Title: MTRES1 (Mitochondrial transcription rescue factor 1), Homo sapiens [Q9P0P8]

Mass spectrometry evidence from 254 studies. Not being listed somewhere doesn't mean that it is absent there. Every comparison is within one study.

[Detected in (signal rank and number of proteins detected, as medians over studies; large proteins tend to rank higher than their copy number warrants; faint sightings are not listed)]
CA1 region of hippocampus: #1100 of 5300 (1 study)
hippocampus: #1300 of 5300 (1 study)
entorhinal cortex: #1300 of 4800 (1 study)
DAOY cells: #1600 of 7000 (1 study)
soleus muscle: #1400 of 4700 (2 studies, 1300 to 1500)
iPSC-derived cardioids: #1400 of 4600 (1 study)
HFFF-TERT fibroblasts (Homo sapiens with human cytomegalovirus): #1800 of 7300 (1 study)
midbrain organoids: #1800 of 6300 (1 study)
myocardium: #1700 of 6000 (1 study)
bone marrow plasma cells: #1400 of 3900 (1 study)
left atrium: #1800 of 5300 (1 study)
left ventricle: #1800 of 5000 (5 studies, 1500 to 2600)
skeletal muscle: #1700 of 4200 (3 studies, 1400 to 2900)
valve interstitial cells: #2300 of 7600 (1 study)
heart: #1500 of 3000 (2 studies, 1200 to 1800)
right atrium: #2000 of 5200 (2 studies, 1900 to 2200)
HepaRG cells: #1400 of 2400 (1 study)
pericytes (Homo sapiens with Severe acute respiratory syndrome coronavirus 2): #2300 of 6500 (1 study)
dorsolateral prefrontal cortex: #1600 of 2800 (1 study)
SK-N-BE(2) cells: #2600 of 7600 (1 study)
pericytes (Homo sapiens with Human immunodeficiency virus 1 with Severe acute respiratory syndrome coronavirus 2): #2400 of 6500 (1 study)
kidney: #2000 of 4500 (1 study)
jejunal enterocytes: #2300 of 6200 (1 study)
KM12L4a cells: #2300 of 5600 (1 study)
metastatic pancreatic ductal adenocarcinoma tumor: #2600 of 7000 (1 study)
T-REx-293 cells: #3000 of 8900 (1 study)
IMR-90 cells: #2800 of 7500 (1 study)
MD55A3 cells: #2900 of 7700 (1 study)
hepatocytes: #2300 of 5100 (3 studies, 1700 to 3000)
T-ALL cells: #2800 of 7500 (1 study)
HaCaT cells (Homo sapiens with Human alphaherpesvirus 1): #2700 of 6600 (1 study)
perirhinal cortex: #2300 of 4900 (1 study)
heart left ventricle: #2500 of 5500 (3 studies, 460 to 3600)
embryonic stem cells: #3200 of 9000 (3 studies, 2900 to 5000)
skin tumor: #2800 of 6500 (1 study)
neural progenitor cells: #2800 of 6700 (2 studies, 1800 to 3800)
interventricular septum: #2500 of 5400 (1 study)
iPSC-derived astrocytes: #2800 of 6800 (3 studies, 1500 to 4400)
cerebellum: #2100 of 3700 (1 study)
Ewing sarcoma cells: #3000 of 7300 (1 study)
pericytes: #2900 of 6500 (1 study)
iPSC-derived macrophages: #3400 of 9100 (1 study)
liver spheroids: #2800 of 5900 (1 study)
germinal vesicle oocytes: #2900 of 6000 (1 study)
Huh7 cells: #3700 of 9800 (3 studies, 3400 to 5400)
KMS-34 cells: #2500 of 4700 (1 study)
adrenal gland: #3100 of 6900 (2 studies, 2700 to 3500)
astrocytes (Homo sapiens with Human immunodeficiency virus 1 with Severe acute respiratory syndrome coronavirus 2): #2800 of 5600 (1 study)
hepatocyte spheroids: #2100 of 3200 (1 study)
brainstem: #2400 of 4000 (1 study)
skin organoid epidermis: #3200 of 7100 (1 study)
AML cells: #3000 of 6200 (2 studies, 2200 to 3800)
astrocytes (Homo sapiens with Severe acute respiratory syndrome coronavirus 2): #2900 of 5600 (1 study)
hepatocyte-like cells: #2200 of 3300 (1 study)
mammary epithelial and breast cancer cell lines: #2600 of 4300 (1 study)
SEM cells: #3500 of 8100 (1 study)
OCI-AML2 cells: #2600 of 4400 (1 study)
myotubes: #2700 of 4800 (1 study)
liver: #2900 of 5600 (7 studies, 2400 to 3600)
MCF-7 cells: #3400 of 7100 (6 studies, 2500 to 4900)
HEK293T cells: #3400 of 7400 (4 studies, 2000 to 5900)
cultured cancer cells: #3700 of 8300 (1 study)
LNCaP cells: #3300 of 6400 (2 studies, 2700 to 3900)
DKFZ-BT66 cells: #3100 of 5700 (1 study)
THP-1 macrophages: #3100 of 5500 (4 studies, 1800 to 3300)
enteroids: #3300 of 6300 (1 study)
MV4-11 cells: #3600 of 7400 (1 study)
2-cell embryo: #3300 of 6100 (1 study)
LS174T cells: #3200 of 6000 (1 study)
keratinocytes: #2600 of 3800 (1 study)
skin: #3100 of 5200 (1 study)
LGG275 astrocytoma cells: #3100 of 5300 (1 study)
kidney tubulointerstitium: #3500 of 6800 (1 study)
jejunal mucosa: #3400 of 6400 (1 study)
retinal pigment epithelium: #3600 of 7100 (1 study)
luminal progenitor cells: #3300 of 5800 (1 study)
neurons: #3300 of 5800 (1 study)
iPSC-derived cardiomyocytes: #3500 of 6500 (3 studies, 3000 to 7200)
pancreatic neuroendocrine neoplasm: #3600 of 7000 (1 study)
skin-derived mast cells: #2800 of 4100 (1 study)
kidney cortex: #3400 of 6200 (1 study)
HT-1080 cells: #4000 of 8200 (3 studies, 3500 to 4900)
astrocytes: #3300 of 5600 (1 study)
high-grade glioma: #3000 of 4600 (1 study)
peripheral blood AML blasts: #3300 of 5500 (1 study)
intestinal organoid monolayers (Homo sapiens with microbial community): #3600 of 6300 (1 study)
OV231 cells: #3800 of 7200 (1 study)
Jurkat cells: #3900 of 7500 (5 studies, 1900 to 5500)
22Rv1 cells: #3800 of 7000 (2 studies, 3500 to 4100)
jejunal enteroids: #3700 of 6700 (1 study)
RKO cells: #3700 of 6600 (2 studies, 3600 to 3800)
hepatic stellate cells: #3600 of 6400 (1 study)
THP-1 cells: #3600 of 6200 (2 studies, 3500 to 3700)
MDA-MB-231 cells: #3700 of 6500 (2 studies, 3500 to 3900)
peripheral blood leukemia cells: #3500 of 5700 (2 studies)
double-positive cells: #3500 of 5800 (1 study)
DKFZ-BT40 cells: #3500 of 5600 (1 study)
cerebral organoids: #3600 of 6100 (3 studies, 3400 to 3700)
prefrontal cortex: #4300 of 8500 (1 study)
dermal fibroblasts: #3500 of 5800 (5 studies, 2900 to 4900)
HFFF-TERT fibroblasts (Homo sapiens with Human betaherpesvirus 5): #4100 of 7800 (1 study)
iPSC-derived dopaminergic neurons: #4400 of 8800 (1 study)
AMO-1 cells: #3400 of 5300 (1 study)
neutrophils: #3400 of 5000 (1 study)
leukemic stem/progenitor cells: #4200 of 7800 (1 study)
mobilized peripheral blood CD34+ cells: #4400 of 8300 (1 study)
NCI-H929 cells: #4400 of 8500 (1 study)
T47D cells: #3700 of 5800 (2 studies, 3200 to 4200)
telencephalic organoids: #3700 of 5900 (1 study)
umbilical vein endothelial cells: #3900 of 6500 (1 study)
MDA-MB-468 cells: #5000 of 11000 (1 study)
colon goblet cells: #4000 of 6800 (1 study)
MM.1S cells: #4100 of 7000 (3 studies, 4000 to 4400)
N/TERT-1 keratinocytes: #4000 of 6900 (1 study)
OPM-2 cells: #4400 of 8100 (1 study)
differentiated neural progenitor cells: #3800 of 5900 (1 study)
induced pluripotent stem cells: #4800 of 9600 (3 studies, 4300 to 5800)
Flp-In T-REx 293 cells: #4500 of 8300 (1 study)
Caco-2 cells: #3600 of 5200 (1 study)
iPSC-derived neural cells: #4500 of 8300 (1 study)
TT cells: #4500 of 8100 (1 study)
U937 cells: #4200 of 6800 (2 studies, 4100 to 4200)
MEG-01 cells: #4300 of 7300 (2 studies, 4000 to 4600)
ARPE-19 cells: #4600 of 8300 (1 study)
breast tumor: #4100 of 6700 (1 study)
intestinal epithelial cell monolayers: #3700 of 5500 (1 study)
KM12 cells: #4100 of 6700 (1 study)
RCC4 cells: #4000 of 6300 (1 study)
CD34+ hematopoietic stem/progenitor cells: #4200 of 7000 (1 study)
BT-549 cells: #4300 of 7200 (2 studies, 3400 to 5200)
HUVEC: #4500 of 7900 (2 studies, 4200 to 4800)
foreskin fibroblasts: #4800 of 9000 (1 study)
iPSC-derived cardiac cells: #4200 of 6800 (1 study)
LP-1 cells: #4600 of 8100 (1 study)
MIA PaCa-2 cells: #4200 of 6900 (4 studies, 3700 to 5100)
SH-SY5Y cells: #4800 of 8900 (4 studies, 2600 to 6000)
fibroblasts (Homo sapiens with Human betaherpesvirus 5): #4300 of 6900 (1 study)
proximal tubular epithelial cells: #4100 of 6400 (1 study)
GP2d cells: #4100 of 6200 (1 study)
cerebral cortex: #3900 of 5600 (3 studies, 3600 to 4300)
SW1463 cells: #4800 of 8600 (1 study)
thoracic aorta: #4300 of 6800 (1 study)
pancreas: #4100 of 6200 (1 study)
iPSC-derived neurons: #4300 of 6900 (3 studies, 3600 to 4600)
liver metastasis: #4400 of 7000 (1 study)
MCF10A cells: #4500 of 7400 (3 studies, 3600 to 5100)
peripheral blood mononuclear cells: #4300 of 6600 (1 study)
SaOS-2 cells: #4400 of 7000 (1 study)
Ramos cells: #4400 of 6800 (1 study)
PEO1 cells: #4300 of 6300 (1 study)
hippocampal graft (Homo sapiens with Mus musculus): #4700 of 7600 (1 study)
NCI-H1975 cells: #4800 of 7900 (1 study)
BLM cells: #4800 of 7700 (1 study)
Merkel cell carcinoma xenograft tumor (Homo sapiens with Mus musculus): #5600 of 11000 (1 study)
U1 cells (Homo sapiens with Human immunodeficiency virus 1): #4400 of 6400 (1 study)
fibroblasts: #4600 of 7000 (2 studies, 4500 to 4700)
ovarian tumor: #4900 of 8100 (2 studies, 4600 to 5300)
HT-29 cells: #4700 of 7500 (1 study)
U-87 MG cells: #4700 of 7400 (1 study)
lymphoma cell lines: #5300 of 9100 (1 study)
colon organoids: #4800 of 7500 (1 study)
HEK293 cells: #4900 of 7700 (9 studies, middle half 4200 to 5100)
pancreatic tumor: #4900 of 7600 (1 study)
PANC-1 cells: #5100 of 8400 (3 studies, 4600 to 5600)
embryoid bodies: #5400 of 9500 (1 study)
lung: #5500 of 9800 (2 studies, 3500 to 7500)
VCaP cells: #4700 of 7100 (1 study)
SK-MEL-2 cells: #5100 of 8000 (1 study)
prostate cancer organoids: #4800 of 7100 (1 study)
K562 cells: #5000 of 7600 (6 studies, 3000 to 5300)
fibroblasts (Homo sapiens with Murine respirovirus): #4900 of 7300 (1 study)
HaCaT cells: #5300 of 8400 (3 studies, 2800 to 5800)
U2OS cells: #5000 of 7300 (2 studies, 4500 to 5400)
colorectal tumor: #5800 of 10000 (1 study)
SU.86.86 cells: #5200 of 7900 (1 study)
microglia: #5000 of 7200 (1 study)
HMy2.C1R cells: #5200 of 7700 (1 study)
LPS141 cells: #5300 of 8200 (1 study)
OVCAR-3 cells: #5500 of 8700 (2 studies, 4300 to 6600)
A549 cells: #5400 of 8500 (2 studies, 4200 to 6600)
LS180 cells: #6100 of 11000 (1 study)
1321N1 cells: #6100 of 11000 (1 study)
MEL202 R625G-DEG cells: #5300 of 7900 (1 study)
SW620 cells: #5300 of 7900 (1 study)
SW480 cells: #5300 of 7900 (1 study)
BT-20 cells: #5400 of 8100 (1 study)
induced neurons: #5600 of 8700 (2 studies, 5000 to 6300)
iPSC-derived astrocytes (Homo sapiens with JC polyomavirus): #5300 of 7600 (1 study)
mammary xenograft tumor (Homo sapiens with Mus musculus): #5500 of 8300 (1 study)
Mast97 cells: #5800 of 8700 (1 study)
prostate cancer cells: #6200 of 9600 (1 study)
kidney tubular epithelial cells: #6100 of 9200 (1 study)

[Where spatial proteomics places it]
mitochondrion: MRC-5 cells, HFFF2 cells, fibroblasts, liver, SGBS adipocytes

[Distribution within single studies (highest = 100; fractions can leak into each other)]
MCF7 cells 100, BT-549 cells 88, SK-BR-3 cells 85, LCC2 cells 84, down to HCC1937 cells 54
MCF7 cells 100, HCC1419 cells 84, T47D cells 67, MDA-MB-157 cells 53, down to HCC1143 cells 35
MDA-MB-468 cells 100, HCC2157 cells 66, BT-549 cells 56, SUM185PE cells 54, down to MDA-MB-453 cells 36
G-361 cells 100, SK-MEL-3 cells 87, RPMI-7951 cells 84, A375 cells 84, down to SK-MEL-1 cells 43
ALL-PO cells 100, Kasumi-10 cells 85, COG-LL-355h cells 80, COG-LL-402h cells 74, down to BE-13 cells 23
TT cells 100, SU.86.86 cells 43, COR-L24 cells 30, KYSE-270 cells 22

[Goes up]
human A375 melanoma cells; vemurafenib (24 h) vs untreated: 1.8-fold (n=3)
primary human brain astrocytes cultured from healthy cortical tissue; SARS-CoV-2 infection vs mock: 1.5-fold (n=3)
primary human brain astrocytes cultured from healthy cortical tissue; HIV-1 and SARS-CoV-2 co-infection vs mock: 1.5-fold (n=3)
adipocytes differentiated in culture from stromal vascular fraction cells of human subcutaneous adipose tissue; rosiglitazone vs solvent control: 1.8-fold (n=7)
embryoid bodies differentiated from human hi12 iPSCs vs human hi12 induced pluripotent stem cells; embryoid bodies vs iPSCs: 1.8-fold (n=3)
patient-derived GNS166 glioma stem cells cultured as adherent neural stem cell cultures; 5 µM FRB44 vs untreated: 1.9-fold (n=4)
patient-derived GNS166 glioma stem cells cultured as adherent neural stem cell cultures; 5 µM FRB56 vs untreated: 2.5-fold (n=4)
human HEK293T cells; chronic heat stress 39 °C for 4 days vs 37 °C, wild type: 2.1-fold (n=3)
human HEK293T cells; chronic heat stress 39 °C for 4 days vs 37 °C, Hsp90α knockout: 2-fold (n=3)
human HEK293T cells; chronic heat stress 39 °C for 4 days vs 37 °C, Hsp90β knockout: 5.5-fold (n=3)
human HMC3 microglial cells; narciclasine (24 h) vs DMSO: 1.6-fold (n=3)
human HT29 colorectal cancer cells; PHD2 and GSTP1 double knockout vs control: 1.6-fold (n=3)
human iPSC-derived cells carrying doxycycline-inducible NGN2, cultured feeder-free; day 7 of neuronal induction vs undifferentiated iPSCs: 2.4-fold (n=3)
human iPSC-derived cells carrying doxycycline-inducible NGN2, cultured feeder-free; day 14 of neuronal induction vs undifferentiated iPSCs: 3.9-fold (n=3)
human iPSC-derived endothelial cells vs human induced pluripotent stem cells; iPSC-derived endothelial cells (day 21) vs undifferentiated iPSCs: 7.9-fold (n=3)
human induced pluripotent stem cells differentiated into keratinocytes in culture; day 17 of differentiation vs day 0: 3-fold (n=5)
immortalized human KM155C25 skeletal muscle satellite cells; differentiation day 2 (48 h) vs proliferating myoblasts (day -1): 1.3-fold (n=3)
immortalized human KM155C25 skeletal muscle satellite cells; differentiation day 3 (72 h) vs proliferating myoblasts (day -1): 1.6-fold (n=3)
immortalized human KM155C25 skeletal muscle satellite cells; differentiation day 4 (96 h) vs proliferating myoblasts (day -1): 1.9-fold (n=3)
human LNCaP cells; compound T (48 h) vs DMSO: 1.5-fold (n=3)
human MDA-MB-231 breast cancer cells; palbociclib (7 days) vs DMSO, in serum-containing medium: 1.6-fold (n=2)
human MDA-MB-231 breast cancer cells; palbociclib (7 days) vs DMSO, serum-free medium for the last 24 h: 1.5-fold (n=3)
human MM.1S multiple myeloma cells; E14 (1 µM, 18 h) vs DMSO: 2.8-fold (n=4)
human MOLM-14 acute myeloid leukemia cells; 100 nM crenolanib vs DMSO control: 1.5-fold (n=3)
human PANC-1 pancreatic cancer cells; PRLX-93936 (500 nM, 10 h) vs DMSO: 1.6-fold (n=3)
human PaTu-8902 pancreatic cancer cells; 500 nM brequinar (7 days) vs DMSO: 1.4-fold (n=3)
human PaTu-8902 pancreatic cancer cells; 5 uM brequinar (7 days) vs DMSO: 1.4-fold (n=3)
human ReNcell neural stem cells differentiated into neurons; day 18 vs day 0 of neuronal induction, 2D culture: 1.6-fold (n=2)
human SH-SY5Y neuroblastoma cells; differentiation for 10 days vs undifferentiated, wild type: 1.9-fold (n=3)
vastus lateralis skeletal muscle of adult men; long-term endurance training vs untrained, in men: 1.3-fold (n=9)
intact dorsal forebrain-enriched telencephalic organoids grown from human H9 embryonic stem cells; day 60 vs day 40: 1.4-fold (n=3)
intact dorsal forebrain-enriched telencephalic organoids grown from human H9 embryonic stem cells; day 90 vs day 60: 1.3-fold (n=3)
PMA-differentiated human THP-1 macrophages; MVA infection (12 h) vs mock-infected (12 h): 1.4-fold (n=2)
PMA-differentiated human THP-1 macrophages; MVA infection with cytosine arabinoside (12 h) vs mock-infected (12 h): 1.3-fold (n=2)
PMA-differentiated human THP-1 macrophages vs human THP-1 cells; PMA-differentiated M0 macrophages vs undifferentiated THP-1 monocytes: 1.9-fold (n=3)
human U937 promonocytic cells; DON vs untreated: 1.4-fold (n=3)
human U937 promonocytic cells; DON plus prostratin vs untreated: 1.5-fold (n=3)

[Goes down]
primary B cells isolated from human peripheral blood and cultured; EBV infection (2 days) vs uninfected: 1.3-fold (n=3)
primary B cells isolated from human peripheral blood and cultured; EBV infection (4 days) vs uninfected: 1.6-fold (n=3)
primary B cells isolated from human peripheral blood and cultured; EBV infection (7 days) vs uninfected: 1.5-fold (n=3)
primary B cells isolated from human peripheral blood and cultured; EBV infection (14 days) vs uninfected: 1.5-fold (n=3)
human cultured cell line; 17-AAG vs DMSO, in CHIP knockout cells: quantified only in KO DMSO (n=3)
human cultured cell line; CHIP knockout vs wild type, both treated with 17-AAG: quantified only in WT 17-AAG (n=3)
esophageal biopsies from humans; Barrett's esophagus vs normal esophagus: 1.9-fold (n=5)
hepatic progenitor cells (day 9 of differentiation) derived from human embryonic stem cells; HNF4A DNA-binding domain deletion vs wild type, at day 9: 1.6-fold (n=4)
immature hepatocytes (day 16 of differentiation) derived from human embryonic stem cells; HNF4A DNA-binding domain deletion vs wild type, at day 16: 2.3-fold (n=4)
human induced pluripotent stem cells differentiated into keratinocytes in culture; passage 0 vs day 17 of differentiation: 1.6-fold (n=5)
human KM-12 colorectal cancer cells; 100 nM CG-428 (2 h) vs DMSO: 1.8-fold (n=3)
human RPE1 cells arrested in G1 with palbociclib; palbociclib alone (enlarged) vs palbociclib plus Torin1 for 6 days: 1.4-fold (n=3)

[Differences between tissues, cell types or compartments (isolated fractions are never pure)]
Homo sapiens CD4+ T cells; membrane/organelle fraction vs cytosol, resting cells: 2.7-fold higher (n=3)
Homo sapiens; liver sinusoidal endothelial cells vs hepatocytes: 4.9-fold lower (n=3)
Homo sapiens; hSYN1::dTomato+ neurons vs SOX2::EGFP+ progenitors at day 60: 1.4-fold higher (n=3)
Homo sapiens; hSYN1::dTomato+ neurons vs SOX2::EGFP+ progenitors at day 90: 1.6-fold higher (n=3)
Homo sapiens; hSYN1::dTomato+ neurons vs SOX2::EGFP+ progenitors at day 120: 1.4-fold higher (n=3)

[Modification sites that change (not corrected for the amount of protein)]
S106 phosphorylation (Q9P0P8): human foreskin fibroblast HFF-1 cells; monkeypox virus infection (12 h) vs mock: 2-fold lower (n=5)
S106 phosphorylation (Q9P0P8): human foreskin fibroblast HFF-1 cells; monkeypox virus infection (24 h) vs mock: 2.1-fold lower (n=5)
S106 phosphorylation (Q9P0P8): differentiated human SGBS adipocytes at day 12; 2 µM rosiglitazone vs solvent control: 8.8-fold higher (n=4)
S106 phosphorylation (Q9P0P8): differentiated human SGBS adipocytes at day 12 vs human SGBS preadipocytes; differentiated adipocytes (solvent) vs preadipocytes: 12-fold lower (n=4)
S110 phosphorylation (Q9P0P8): mononuclear cells from acute myeloid leukemia patient blood, snap-frozen; overnight delay vs direct processing, both snap-frozen: 2.9-fold higher (n=2)
S110 phosphorylation (Q9P0P8): differentiated human SGBS adipocytes at day 12; 2 µM rosiglitazone vs solvent control: 4-fold higher (n=4)
S110 phosphorylation (Q9P0P8): differentiated human SGBS adipocytes at day 12 vs human SGBS preadipocytes; differentiated adipocytes (solvent) vs preadipocytes: 8-fold lower (n=4)
S116 phosphorylation (Q9P0P8): human foreskin fibroblast HFF-1 cells; monkeypox virus infection (24 h) vs mock: 2.1-fold lower (n=5)
S116 phosphorylation (Q9P0P8): differentiated human SGBS adipocytes at day 12; 2 µM rosiglitazone vs solvent control: 6.1-fold higher (n=4)
S116 phosphorylation (Q9P0P8): differentiated human SGBS adipocytes at day 12 vs human SGBS preadipocytes; differentiated adipocytes (solvent) vs preadipocytes: 9.9-fold lower (n=4)